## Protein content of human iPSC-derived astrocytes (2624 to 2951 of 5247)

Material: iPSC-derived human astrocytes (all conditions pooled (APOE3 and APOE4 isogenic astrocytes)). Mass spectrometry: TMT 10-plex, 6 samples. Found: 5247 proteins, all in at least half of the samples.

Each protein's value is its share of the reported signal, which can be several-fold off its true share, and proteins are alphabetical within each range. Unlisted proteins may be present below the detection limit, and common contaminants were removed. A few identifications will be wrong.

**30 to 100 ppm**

| Gene | Protein id |
| --- | --- |
| ALDH3B1 | P43353 |
| AP3B2 | Q13367 |
| ARGLU1 | Q9NWB6 |
| ATPAF1 | Q5TC12 |
| BCAM | P50895 |
| BCKDK | O14874 |
| BPNT1 | O95861 |
| CCNK | O75909 |
| CDK5 | Q00535 |
| CMC1 | Q7Z7K0 |
| CMPK1 | P30085 |
| CTSH | P09668 |
| DDX50 | Q9BQ39 |
| DECR2 | Q9NUI1 |
| DIPK1A | Q5T7M9 |
| DNPH1 | O43598 |
| DNTTIP2 | Q5QJE6 |
| DYNLT1 | P63172 |
| EFL1 | Q7Z2Z2 |
| GNL1 | P36915 |
| GNPDA1 | P46926 |
| GOLGA5 | Q8TBA6 |
| HTATSF1 | O43719 |
| KPNA6/KPNA5 | O60684 |
| LSM6 | P62312 |
| MAP1S | Q66K74 |
| MLYCD | O95822 |
| MPP1 | Q00013 |
| NAV1 | Q8NEY1 |
| NEDD4 | P46934 |
| NELFB | Q8WX92 |
| NMNAT3 | Q96T66 |
| NOL9 | Q5SY16 |
| NUDT16L1 | Q9BRJ7 |
| NXF1 | Q9UBU9 |
| OPTN | Q96CV9 |
| PIK3C2A | O00443 |
| POGLUT3 | Q7Z4H8 |
| RTTN | Q86VV8 |
| SDK1 | Q7Z5N4 |
| SKIC2 | Q15477 |
| SLMAP | Q14BN4 |
| SNRPD1 | P62314 |
| SNX4 | O95219 |
| SNX5 | Q9Y5X3 |
| SP100 | P23497 |
| SRBD1 | Q8N5C6 |
| STAM | Q92783 |
| TRAM1 | Q15629 |
| VPS16 | Q9H269 |
| VPS45 | Q9NRW7 |
| YBX3 | P16989 |

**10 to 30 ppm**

| Symbol | Accession |
| --- | --- |
| AAK1 | Q2M2I8 |
| ABCF2 | Q9UG63 |
| ABHD6 | Q9BV23 |
| ABI1 | Q8IZP0 |
| ADAMTS15 | Q8TE58 |
| ALDOC | P09972 |
| ANKRD17 | O75179 |
| AP1S2 | P56377 |
| AP3M1 | Q9Y2T2 |
| APEH | P13798 |
| ARFIP1 | P53367 |
| ARHGAP17 | Q68EM7 |
| ARL10 | Q8N8L6 |
| ARPC1B | O15143 |
| ATAT1 | Q5SQI0 |
| ATG9A | Q7Z3C6 |
| ATXN2 | Q99700 |
| ATXN2L | Q8WWM7 |
| BICD1 | Q96G01 |
| BMS1 | Q14692 |
| BRAT1 | Q6PJG6 |
| BTN3A3 | O00478 |
| BUD31 | P41223 |
| C8orf82 | Q6P1X6 |
| CAD | P27708 |
| CAMLG | P49069 |
| CASKIN2 | Q8WXE0 |
| CCPG1 | Q9ULG6 |
| CD151 | P48509 |
| CEMIP2 | Q9UHN6 |
| CENPV | Q7Z7K6 |
| CHMP2B | Q9UQN3 |
| CHORDC1 | Q9UHD1 |
| CLASP2 | O75122 |
| CLCN7 | P51798 |
| CLIP1 | P30622 |
| COASY | Q13057 |
| COL5A2 | P05997 |
| COQ7 | Q99807 |
| CPSF1 | Q10570 |
| CPSF2 | Q9P2I0 |
| CPSF3 | Q9UKF6 |
| CTNNBL1 | Q8WYA6 |
| CTSV | O60911 |
| CYP2U1 | Q7Z449 |
| DAPK3 | O43293 |
| DCTN4 | Q9UJW0 |
| DCX | O43602 |
| DENND4C | Q5VZ89 |
| DEPTOR | Q8TB45 |
| DHX29 | Q7Z478 |
| DNAJC1 | Q96KC8 |
| DNM1 | Q05193 |
| DPH5 | Q9H2P9 |
| DPP3 | Q9NY33 |
| ECPAS | Q5VYK3 |
| EFNB1 | P98172 |
| EIF4E | P06730 |
| EIF4G3 | O43432 |
| ENO2 | P09104 |
| ENSA | O43768 |
| EPN2 | O95208 |
| EXOSC10 | Q01780 |
| EXOSC7 | Q15024 |
| EXOSC9 | Q06265 |
| FARS2 | O95363 |
| FCGRT | P55899 |
| FDX2 | Q6P4F2 |
| FIS1 | Q9Y3D6 |
| FKBP1A | P62942 |
| FYCO1 | Q9BQS8 |
| GAPVD1 | Q14C86 |
| GATB | O75879 |
| GATC | O43716 |
| GCLM | P48507 |
| GFUS | Q13630 |
| GGCT | O75223 |
| GGCX | P38435 |
| GNB4 | Q9HAV0 |
| GNG7 | O60262 |
| GOSR1 | O95249 |
| GOT1 | P17174 |
| GPC6 | Q9Y625 |
| GPR89B/GPR89A | P0CG08 |
| GPS1 | Q13098 |
| GPX7 | Q96SL4 |
| GRIPAP1 | Q4V328 |
| GRWD1 | Q9BQ67 |
| GSK3B | P49841 |
| GSTT2B/GSTT2 | P0CG30 |
| GYG2 | O15488 |
| H1-2 | P16403 |
| HDHD2 | Q9H0R4 |
| HINT3 | Q9NQE9 |
| HK2 | P52789 |
| HSPA4L | O95757 |
| IFIT5 | Q13325 |
| IL1RAP | Q9NPH3 |
| INPPL1 | O15357 |
| INTS3 | Q68E01 |
| IRF2BPL | Q9H1B7 |
| ITFG1 | Q8TB96 |
| ITGA5 | P08648 |
| ITPKB | P27987 |
| JAM3 | Q9BX67 |
| KCNN3 | Q9UGI6 |
| KDM1A | O60341 |
| KIF13B | Q9NQT8 |
| KIF23 | Q02241 |
| KPNA2 | P52292 |
| KRR1 | Q13601 |
| L3HYPDH | Q96EM0 |
| LIMK2 | P53671 |
| LIN7A | O14910 |
| LPCAT3 | Q6P1A2 |
| LSG1 | Q9H089 |
| LSM12 | Q3MHD2 |
| LYRM7 | Q5U5X0 |
| LZIC | Q8WZA0 |
| MAGED2 | Q9UNF1 |
| MAGT1 | Q9H0U3 |
| MAN1B1 | Q9UKM7 |
| MAP2K1 | Q02750 |
| MAPK3 | P27361 |
| MATN2 | O00339 |
| MCEE | Q96PE7 |
| MED14 | O60244 |
| MGAT5 | Q09328 |
| MIA2 | Q96PC5 |
| MICALL1 | Q8N3F8 |
| MPC2 | O95563 |
| MPHOSPH10 | O00566 |
| MRPL55 | Q7Z7F7 |
| MRPL58 | Q14197 |
| MRPS18A | Q9NVS2 |
| MRPS24 | Q96EL2 |
| MRPS34 | P82930 |
| MTFR1L | Q9H019 |
| MTG1 | Q9BT17 |
| MTRES1 | Q9P0P8 |
| MYO9B | Q13459 |
| NAA15 | Q9BXJ9 |
| NAGK | Q9UJ70 |
| NAPG | Q99747 |
| NAT14 | Q8WUY8 |
| NCS1 | P62166 |
| NDUFA2 | O43678 |
| NDUFB4 | O95168 |
| NDUFS8 | O00217 |
| NEGR1 | Q7Z3B1 |
| NIPBL | Q6KC79 |
| NLGN4X/NLGN4Y | Q8N0W4 |
| NOL6 | Q9H6R4 |
| NOTCH2 | Q04721 |
| NPLOC4 | Q8TAT6 |
| NQO1 | P15559 |
| NRBP1 | Q9UHY1 |
| NUP153 | P49790 |
| OGA | O60502 |
| P4HTM | Q9NXG6 |
| PARP4 | Q9UKK3 |
| PDCD6 | O75340 |
| PDXDC1 | Q6P996 |
| PDZD8 | Q8NEN9 |
| PFDN2 | Q9UHV9 |
| PFDN4 | Q9NQP4 |
| PIP5K1C | O60331 |
| POLR1A | O95602 |
| POLR2B | P30876 |
| POLR2D | O15514 |
| POLR2L | P62875 |
| PPAN | Q9NQ55 |
| PPM1G | O15355 |
| PPP4R3A | Q6IN85 |
| PRKRA | O75569 |
| PRPF4 | O43172 |
| PTPA | Q15257 |
| PTPMT1 | Q8WUK0 |
| PTPN23 | Q9H3S7 |
| PYCR1 | P32322 |
| RAB30 | Q15771 |
| RAB33B | Q9H082 |
| RABEP1 | Q15276 |
| RABGAP1 | Q9Y3P9 |
| RBM7 | Q9Y580 |
| RDH10 | Q8IZV5 |
| RFT1 | Q96AA3 |
| RIF1 | Q5UIP0 |
| RMDN2 | Q96LZ7 |
| RMND1 | Q9NWS8 |
| RNASET2 | O00584 |
| RNF213 | Q63HN8 |
| RPAP3 | Q9H6T3 |
| RPL7L1 | Q6DKI1 |
| RPP30 | P78346 |
| RPRD1A | Q96P16 |
| RRAD | P55042 |
| RRP15 | Q9Y3B9 |
| SCO1 | O75880 |
| SDC4 | P31431 |
| SDSL | Q96GA7 |
| SEC11A | P67812 |
| SEC23B | Q15437 |
| SELENOM | Q8WWX9 |
| SENP3 | Q9H4L4 |
| SEPTIN8 | Q92599 |
| SERPINA3 | P01011 |
| SF3B5 | Q9BWJ5 |
| SKIC3 | Q6PGP7 |
| SLC12A9 | Q9BXP2 |
| SLC15A4 | Q8N697 |
| SLC16A2 | P36021 |
| SLC25A17 | O43808 |
| SLC27A4 | Q6P1M0 |
| SLC2A1 | P11166 |
| SLC39A10 | Q9ULF5 |
| SLIT3 | O75094 |
| SLK | Q9H2G2 |
| SMARCA2 | P51531 |
| SMARCC1 | Q92922 |
| SMC2 | O95347 |
| SMC4 | Q9NTJ3 |
| SMPD4 | Q9NXE4 |
| SPAG1 | Q07617 |
| SPARCL1 | Q14515 |
| SPON1 | Q9HCB6 |
| SRPK2 | P78362 |
| STK10 | O94804 |
| STX18 | Q9P2W9 |
| SUGT1 | Q9Y2Z0 |
| SUPT5H | O00267 |
| SYNJ1 | O43426 |
| TAOK1 | Q7L7X3 |
| TAPT1 | Q6NXT6 |
| TBCE | Q15813 |
| TBL3 | Q12788 |
| TENM3 | Q9P273 |
| TEX264 | Q9Y6I9 |
| THOC1 | Q96FV9 |
| THOC3 | Q96J01 |
| TIMM17B | O60830 |
| TIMP2 | P16035 |
| TJP2 | Q9UDY2 |
| TKFC | Q3LXA3 |
| TMED5 | Q9Y3A6 |
| TMEM14C | Q9P0S9 |
| TMEM201 | Q5SNT2 |
| TMEM30A | Q9NV96 |
| TOMM34 | Q15785 |
| TOP2A | P11388 |
| TPST2 | O60704 |
| TTC7B | Q86TV6 |
| TTLL12 | Q14166 |
| TTYH1 | Q9H313 |
| TTYH3 | Q9C0H2 |
| TUSC3 | Q13454 |
| UBA5 | Q9GZZ9 |
| UCHL5 | Q9Y5K5 |
| UQCRQ | O14949 |
| VAMP3 | Q15836 |
| VASN | Q6EMK4 |
| VASP | P50552 |
| VKORC1L1 | Q8N0U8 |
| VMA21 | Q3ZAQ7 |
| VPS11 | Q9H270 |
| VPS26C | O14972 |
| VPS35L | Q7Z3J2 |
| VPS37A | Q8NEZ2 |
| VTI1B | Q9UEU0 |
| WASF2 | Q9Y6W5 |
| WASHC4 | Q2M389 |
| WDR5 | P61964 |
| XRCC1 | P18887 |
| YES1 | P07947 |
| ZC3H4 | Q9UPT8 |
| ZZEF1 | O43149 |